== P4HA1, Prolyl 4-hydroxylase subunit alpha-1, Homo sapiens (entries 1 to 281 of 1127) ==

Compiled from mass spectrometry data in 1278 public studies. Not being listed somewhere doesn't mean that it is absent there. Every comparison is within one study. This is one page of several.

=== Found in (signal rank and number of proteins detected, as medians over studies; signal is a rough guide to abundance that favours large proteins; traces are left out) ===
- induced hepatocytes: #60 of 5900 (1 study)
- choroid plexus organoids: #74 of 6300 (1 study)
- iPSC-derived cardioids: #80 of 4600 (1 study)
- bone marrow mesenchymal stromal cells: #82 of 4800 (2 studies, 44 to 120)
- retinal pigment epithelium: #110 of 7100 (1 study)
- astrocytes (Homo sapiens with Human immunodeficiency virus 1 with Severe acute respiratory syndrome coronavirus 2): #120 of 5600 (1 study)
- HFFF2 cells: #130 of 6700 (1 study)
- myoblasts (Homo sapiens with Zika virus): #94 of 3300 (1 study)
- myoblasts: #91 of 2700 (2 studies, 87 to 95)
- bone marrow stromal stem cells: #110 of 3700 (1 study)
- cartilage chondrocytes: #100 of 3100 (1 study)
- TIG-3 cells: #150 of 6700 (1 study)
- HFFF2 cells (Homo sapiens with Human betaherpesvirus 5): #150 of 6800 (1 study)
- astrocytes (Homo sapiens with Severe acute respiratory syndrome coronavirus 2): #140 of 5600 (1 study)
- hepatic stellate cells: #160 of 6400 (1 study)
- Huh7 cells (Homo sapiens with MERS coronavirus): #170 of 6900 (1 study)
- fibroblasts (Homo sapiens with Human betaherpesvirus 5): #170 of 6900 (1 study)
- proximal tubular epithelial cells: #160 of 6400 (1 study)
- BJ fibroblasts: #110 of 2500 (1 study)
- pericytes (Homo sapiens with Human immunodeficiency virus 1 with Severe acute respiratory syndrome coronavirus 2): #190 of 6500 (1 study)
- placenta barrier model: #200 of 7000 (1 study)
- HBLAK cells: #120 of 2400 (1 study)
- HLE-B3 cells: #180 of 4600 (1 study)
- urothelial tumor cells: #160 of 3700 (1 study)
- bone marrow-derived mesenchymal stromal cells: #68 of 650 (1 study)
- intestinal organoid monolayers (Homo sapiens with microbial community): #210 of 6300 (1 study)
- valve interstitial cells: #240 of 7600 (1 study)
- HCA2 fibroblasts: #120 of 2000 (1 study)
- HK-2 cells (Homo sapiens with Severe acute respiratory syndrome coronavirus 2): #180 of 4300 (1 study)
- Hs 578T cells: #210 of 5600 (2 studies, 150 to 260)
- mesenchymal stem cells: #190 of 4800 (4 studies, 100 to 360)
- iPSC-derived retinal pigment epithelium: #240 of 7600 (1 study)
- cancer-associated fibroblasts: #230 of 6700 (2 studies, 57 to 410)
- hepatic progenitor cells: #170 of 3400 (1 study)
- pericytes (Homo sapiens with Severe acute respiratory syndrome coronavirus 2): #250 of 6500 (1 study)
- pericytes: #260 of 6500 (1 study)
- HFF cells infected with parasites (Toxoplasma gondii with Homo sapiens): #200 of 4000 (1 study)
- lentoid bodies: #300 of 8700 (1 study)
- HepAD38 cells: #210 of 4400 (1 study)
- medulla-derived Silk-Ovarioids: #79 of 580 (1 study)
- AC16 cells (Homo sapiens with Severe acute respiratory syndrome coronavirus 2): #220 of 4400 (1 study)
- HMC3 cells: #300 of 8100 (2 studies, 160 to 430)
- KYSE-270 cells: #300 of 8300 (1 study)
- cortex-derived Silk-Ovarioids: #80 of 580 (1 study)
- cytotrophoblast progenitor cells: #180 of 2900 (1 study)
- prostate cancer organoids: #280 of 7100 (1 study)
- urothelial tumoroids: #210 of 3800 (1 study)
- HFFF-TERT fibroblasts: #280 of 6900 (2 studies, 190 to 380)
- OECM-1 cells: #280 of 6700 (1 study)
- HFFF-TERT fibroblasts (Homo sapiens with Vaccinia virus): #290 of 6900 (2 studies, 180 to 400)
- differentiated neural progenitor cells: #270 of 5900 (1 study)
- Tig120 fibroblasts: #210 of 3500 (1 study)
- SK-N-SH cells (Homo sapiens with Severe acute respiratory syndrome coronavirus 2): #240 of 4600 (1 study)
- bone marrow stromal cells: #190 of 2800 (2 studies)
- Huh7 cells (Homo sapiens with SARS coronavirus): #300 of 6500 (1 study)
- dermal fibroblasts: #280 of 5300 (10 studies, middle half 160 to 440)
- kidney tubular epithelial cells: #370 of 9200 (1 study)
- HFF-1 cells (Homo sapiens with Human betaherpesvirus 5): #280 of 5100 (1 study)
- BT-549 cells: #300 of 5900 (4 studies, 190 to 580)
- cardiac fibroblasts: #220 of 3200 (2 studies, 170 to 280)
- MRC-5 cells (Homo sapiens with Simian adenovirus Y25 with Severe acute respiratory syndrome coronavirus 2): #310 of 5900 (1 study)
- trophectoderm stem cells: #220 of 3000 (1 study)
- SW1710 cells: #200 of 2500 (1 study)
- SNU-423 cells: #330 of 6600 (1 study)
- WI-38 cells: #210 of 2500 (1 study)
- Huh7 cells (Homo sapiens with Severe acute respiratory syndrome coronavirus 2): #320 of 5900 (2 studies, 280 to 360)
- intestinal epithelial cell monolayers: #310 of 5500 (1 study)
- Hs68 cells: #140 of 1200 (1 study)
- pleura: #310 of 5500 (1 study)
- iPSC-derived skeletal muscle cells: #140 of 1200 (1 study)
- osteosarcoma cells: #360 of 7100 (1 study)
- myotubes: #220 of 2500 (3 studies, 100 to 430)
- HFFF-TERT fibroblasts (Homo sapiens with human cytomegalovirus): #330 of 5800 (1 study)
- fibroblasts: #340 of 5700 (6 studies, 210 to 430)
- OPM-2 cells: #400 of 8100 (1 study)
- UPMM2 cells: #250 of 3000 (1 study)
- N/TERT-1 keratinocytes: #380 of 6900 (1 study)
- JJN-3 cells: #430 of 8400 (1 study)
- RD cells (Homo sapiens with Enterovirus A71): #240 of 2600 (1 study)
- hTERT-BJ-5ta fibroblasts: #220 of 2300 (1 study)
- fibroblasts (Homo sapiens with Murine respirovirus): #400 of 7300 (1 study)
- testicular peritubular cells: #240 of 2600 (2 studies, 130 to 350)
- RH36 cells: #310 of 4300 (1 study)
- ARPE-19 cells: #390 of 6600 (2 studies, 140 to 640)
- meibomian gland carcinoma cells: #300 of 3800 (1 study)
- dental pulp stem cells: #330 of 4400 (1 study)
- hepatocyte-like cells: #280 of 3300 (1 study)
- OKF6/TERT1 cells: #320 of 4100 (1 study)
- bone marrow mesenchymal stem cells: #320 of 4000 (3 studies, 190 to 490)
- endometrial stromal cells: #180 of 1300 (1 study)
- articular chondrocytes: #320 of 4000 (2 studies, 290 to 350)
- PC-3 cells: #390 of 5800 (10 studies, middle half 320 to 440)
- cholangiocytes: #440 of 7500 (1 study)
- LP-1 cells: #470 of 8100 (1 study)
- myospheres: #260 of 2500 (1 study)
- skeletal muscle myotubes: #300 of 3400 (2 studies, 250 to 360)
- HFFF-TERT fibroblasts (Homo sapiens with Human betaherpesvirus 5): #440 of 7000 (2 studies, 200 to 670)
- endometrial organoids: #170 of 1100 (1 study)
- iPSC-derived astrocytes (Homo sapiens with JC polyomavirus): #460 of 7600 (1 study)
- SGBS preadipocytes: #280 of 2600 (1 study)
- UPMM3 cells: #320 of 3200 (1 study)
- brainstem organoids: #310 of 3000 (1 study)
- MRC-5 cells: #330 of 3500 (3 studies, 240 to 820)
- AC16 cells: #450 of 6500 (2 studies, 440 to 470)
- KBM-7 cells: #490 of 7500 (1 study)
- Huh7 cells (Homo sapiens with Dengue virus): #240 of 1800 (1 study)
- 1BR3-hTERT cells: #490 of 7400 (1 study)
- iPSC-derived midbrain progenitor cells: #470 of 6700 (1 study)
- VM-Cub-1 cells: #280 of 2400 (1 study)
- prostate cancer cells: #490 of 7100 (3 studies, 250 to 1700)
- granulosa cells: #370 of 4000 (4 studies, 250 to 410)
- glioblastoma cells: #470 of 6400 (5 studies, 150 to 2500)
- HFF-1 cells (Homo sapiens with Monkeypox virus): #330 of 3000 (1 study)
- DKFZ-BT66 cells: #450 of 5700 (1 study)
- skin fibroblasts: #380 of 3900 (10 studies, middle half 310 to 530)
- SK-N-SH cells: #350 of 3300 (1 study)
- PC-3 and PC-3M cells: #310 of 2600 (1 study)
- cortical organoids: #420 of 4800 (5 studies, 350 to 2400)
- enteroids: #480 of 6300 (1 study)
- COR-L24 cells: #560 of 8500 (1 study)
- maternal-fetal contact region: #210 of 1200 (1 study)
- 3D bone model: #350 of 3300 (1 study)
- MEL202 R625G-DEG cells: #540 of 7900 (1 study)
- KGN cells: #400 of 4100 (3 studies, 310 to 480)
- mammary epithelial and breast cancer cell lines: #400 of 4300 (1 study)
- iPSC-derived astrocytes: #510 of 6800 (4 studies, 270 to 840)
- ovarian clear cell carcinoma cells: #500 of 6100 (1 study)
- blood outgrowth endothelial cells: #580 of 8300 (1 study)
- BT40 cells: #440 of 4600 (1 study)
- OMM2.3 cells: #370 of 3300 (1 study)
- mesangial cells: #540 of 6800 (1 study)
- 293T cells: #570 of 7600 (1 study)
- 293T cells (Homo sapiens with Severe acute respiratory syndrome coronavirus 2): #580 of 7600 (1 study)
- amnion: #300 of 2100 (1 study)
- BJ-5ta cells: #530 of 6400 (1 study)
- CHME3 cells: #410 of 3800 (1 study)
- ERα-CALUX cells: #470 of 4700 (1 study)
- aortic smooth muscle cells: #500 of 5300 (1 study)
- RD cells: #600 of 7700 (2 studies, 370 to 830)
- cancer cell lines: #570 of 6900 (2 studies, 290 to 860)
- GSC456 glioblastoma stem cells: #580 of 7000 (1 study)
- cultured adipocytes: #530 of 6000 (1 study)
- VL-17A cells: #540 of 6100 (1 study)
- SK-N-SH cells (Homo sapiens with Japanese encephalitis virus): #390 of 3200 (1 study)
- adipocytes: #380 of 3000 (1 study)
- HaCaT cells (Homo sapiens with Human alphaherpesvirus 1): #530 of 5800 (1 study)
- iPSC-derived cardiac cells: #580 of 6800 (1 study)
- HFF-1 cells: #480 of 4700 (4 studies, 300 to 2000)
- 1411H cells: #320 of 2100 (1 study)
- metastatic pancreatic ductal adenocarcinoma tumor: #600 of 7000 (1 study)
- HSMM-C3 cells: #470 of 4100 (1 study)
- bile duct: #500 of 4600 (1 study)
- NCI-H929 cells: #680 of 8500 (1 study)
- Huh7 cells (Homo sapiens with Poliovirus): #310 of 1800 (1 study)
- K029A cells: #610 of 6600 (1 study)
- podocytes: #390 of 2700 (2 studies, 350 to 420)
- iPSC-derived endothelial cells: #620 of 6700 (1 study)
- SK-N-SH cells (Homo sapiens with West Nile virus): #430 of 3200 (1 study)
- NCH82 cells: #390 of 2600 (1 study)
- UMRC-2 cells: #380 of 2400 (1 study)
- skeletal muscle organoids: #230 of 920 (1 study)
- RC-K8 cells: #690 of 7800 (1 study)
- GP2d cells: #620 of 6200 (1 study)
- fibroblasts (Homo sapiens with human cytomegalovirus): #640 of 6600 (1 study)
- internal thoracic artery endothelial cells: #440 of 3000 (1 study)
- liver endothelial cells: #730 of 8400 (1 study)
- olfactory neuroepithelial cells: #430 of 2900 (1 study)
- iPSC-derived podocytes: #470 of 3400 (1 study)
- 451Lu cells: #510 of 4000 (1 study)
- iPSC-derived neuronal cells: #720 of 7600 (1 study)
- cardiac microtissue: #480 of 3300 (1 study)
- DKFZ-BT40 cells: #620 of 5600 (1 study)
- testis: #520 of 3900 (2 studies, 340 to 700)
- U251 cells: #620 of 5400 (3 studies, 540 to 710)
- WPMY-1 cells: #470 of 3100 (1 study)
- endothelial cells: #560 of 4300 (1 study)
- amniotic fluid cells: #450 of 2700 (1 study)
- SCC61 cells: #500 of 3300 (1 study)
- iPSC-derived neural cells: #790 of 8300 (1 study)
- articular cartilage: #540 of 3800 (2 studies, 160 to 920)
- cerebral organoids: #640 of 5400 (9 studies, middle half 370 to 780)
- MDA-MB-231-LM2 cells: #660 of 5600 (1 study)
- RPTEC/TERT1 cells: #510 of 3300 (2 studies, 390 to 620)
- osteoblasts: #740 of 7100 (1 study)
- bone marrow mesenchymal progenitor cells: #520 of 3500 (1 study)
- bladder cancer cell lines: #620 of 4900 (1 study)
- iPSC-derived cardiomyocytes: #690 of 6000 (7 studies, 280 to 1600)
- foreskin fibroblasts: #490 of 3000 (3 studies, 310 to 840)
- adipose-derived stem cells: #500 of 3100 (1 study)
- urothelial cells: #780 of 7500 (1 study)
- coronary artery endothelial cells: #570 of 3900 (4 studies, 220 to 1800)
- urothelial cells (Homo sapiens with BK polyomavirus): #800 of 7500 (1 study)
- hTERT RPE-1 cells: #780 of 7100 (3 studies, 530 to 1100)
- OV231 cells: #790 of 7200 (1 study)
- cartilage: #230 of 620 (1 study)
- EBC-1 cells: #660 of 5000 (2 studies, 130 to 1200)
- WM239A cells: #800 of 7200 (1 study)
- gastric cancer cell lines: #820 of 7500 (1 study)
- telencephalic organoids: #730 of 5900 (1 study)
- tumor-associated macrophages: #650 of 4700 (2 studies, 410 to 890)
- NCI-H1568 cells: #810 of 7200 (1 study)
- EA.hy926 cells: #860 of 7900 (2 studies, 670 to 1000)
- synovial fibroblasts: #620 of 4100 (2 studies, 210 to 1000)
- midbrain organoids: #640 of 4400 (2 studies, 320 to 960)
- MCF7 and T47D cells: #830 of 7400 (1 study)
- ovarian tumor: #830 of 7300 (3 studies, 780 to 1100)
- SQ20B cells: #550 of 3200 (1 study)
- THP-1 macrophages (Homo sapiens with Vaccinia virus): #830 of 7200 (1 study)
- H226 cells: #550 of 3100 (1 study)
- SK-MEL-28 cells: #820 of 7000 (2 studies, 770 to 870)
- IMR-90 cells: #860 of 7500 (1 study)
- MOLT-4 cells: #780 of 6100 (1 study)
- RT-112 cells: #500 of 2600 (2 studies, 410 to 600)
- lymphoblastoid cells: #600 of 3600 (2 studies, 500 to 700)
- iPSC-derived midbrain dopaminergic neurons: #830 of 6800 (2 studies, 420 to 1200)
- HPNE cells: #720 of 4900 (1 study)
- SNU-387 cells: #820 of 6300 (2 studies, 480 to 1200)
- C-28/I2 cells: #640 of 3800 (1 study)
- pancreatic cancer cells: #820 of 6300 (3 studies, 300 to 2400)
- HFE cells: #420 of 1700 (1 study)
- LM3 cells: #760 of 5300 (1 study)
- cervical squamous cell carcinoma cells: #840 of 6300 (1 study)
- BeWo b30 cells: #670 of 4000 (1 study)
- giant cell tumor of bone cells: #890 of 7000 (1 study)
- astrocytes: #680 of 4000 (3 studies, 190 to 750)
- U1 cells (Homo sapiens with Human immunodeficiency virus 1): #860 of 6400 (1 study)
- luminal progenitor cells: #820 of 5800 (1 study)
- brown adipocytes: #600 of 3100 (1 study)
- Kasumi-1 cells: #730 of 4500 (3 studies, 630 to 1900)
- colon organoids: #940 of 7500 (1 study)
- MD55A3 cells: #960 of 7700 (1 study)
- HepG2 cells: #860 of 6000 (20 studies, middle half 450 to 1100)
- coronary artery smooth muscle cells: #670 of 3600 (2 studies, 160 to 1200)
- 1321N1 cells: #1200 of 11000 (1 study)
- Flp-In T-REx 293 cells: #1000 of 8300 (1 study)
- embryo: #390 of 1200 (1 study)
- Huh7 cells: #930 of 6900 (13 studies, middle half 470 to 1100)
- SF188 cells: #590 of 2800 (1 study)
- A-498 cells: #820 of 5300 (2 studies, 580 to 1100)
- Caco-2 cells (Homo sapiens with Severe acute respiratory syndrome coronavirus 2): #800 of 5100 (4 studies, 490 to 1100)
- renal proximal tubular epithelial cells: #980 of 7500 (1 study)
- IGROV1 cells: #820 of 5200 (1 study)
- jejunal enteroids: #930 of 6700 (1 study)
- bronchial epithelial cells (Homo sapiens with Severe acute respiratory syndrome-related coronavirus): #840 of 5400 (1 study)
- prostate tumor xenograft: #440 of 1500 (1 study)
- SW1990 cells: #950 of 7000 (1 study)
- renal proximal tubular epithelial cells (Homo sapiens with BK polyomavirus): #990 of 7500 (1 study)
- pancreatic tumor: #820 of 5100 (4 studies, 710 to 890)
- placenta: #460 of 1600 (1 study)
- HFE145 cells: #570 of 2400 (1 study)
- inner annulus fibrosus: #360 of 970 (1 study)
- BPH1 cells: #460 of 1600 (1 study)
- Hep3B2.1-7 cells: #950 of 6600 (1 study)
- tumor: #930 of 6200 (1 study)
- outer annulus fibrosus: #460 of 1500 (1 study)
- right atrial appendage: #740 of 3900 (1 study)
- ovarian carcinoma: #790 of 4400 (1 study)
- nucleus pulposus: #340 of 830 (1 study)
- bronchial epithelial cells (Homo sapiens with Severe acute respiratory syndrome coronavirus 2): #880 of 5400 (1 study)
- NB4 cells: #850 of 4900 (2 studies, 760 to 940)
- cardiac endothelial cells: #1100 of 8400 (1 study)
- PSN1 cells: #1200 of 8900 (1 study)
- NP/inner annulus fibrosus: #390 of 990 (1 study)
- HBEC3-KT cells: #840 of 4600 (1 study)
- stem cell-derived cardiomyocyte aggregates: #770 of 4000 (1 study)
- HUVEC: #960 of 6000 (7 studies, 520 to 1500)
- GAMG cells: #1000 of 7000 (2 studies)
- 2102Ep cells: #700 of 3200 (1 study)
- RCC4 cells: #1000 of 6300 (1 study)
- Ewing sarcoma xenograft tumors (Homo sapiens with Mus musculus): #940 of 5600 (1 study)
- synovial membrane: #1000 of 7000 (1 study)
- neural stem cells: #1200 of 8400 (2 studies, 1100 to 1200)
- Ishikawa cells: #920 of 5400 (2 studies, 690 to 1200)
- gingival fibroblasts (Homo sapiens with Human alphaherpesvirus 1): #910 of 5200 (1 study)
- T-ALL cells: #1100 of 7500 (1 study)
- bronchial epithelial cells: #780 of 3700 (3 studies, 570 to 880)
- neural progenitor cells: #980 of 5700 (5 studies, 610 to 1900)
- KURAMOCHI cells: #920 of 5100 (1 study)
- pancreatic tumor stroma: #570 of 1900 (1 study)
- breast cell lines: #630 of 2300 (1 study)
- PEO1 cells: #1000 of 6300 (1 study)